Ntng2 (Netrin-G2), Rattus norvegicus

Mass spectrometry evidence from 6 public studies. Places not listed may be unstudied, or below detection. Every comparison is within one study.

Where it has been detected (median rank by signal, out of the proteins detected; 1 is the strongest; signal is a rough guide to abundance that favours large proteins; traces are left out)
• frontal cortex: #3700 of 6700 (1 study)
• medial prefrontal cortex: #3100 of 4500 (1 study)
• hippocampus: #3900 of 6800 (4 studies, 3000 to 5100)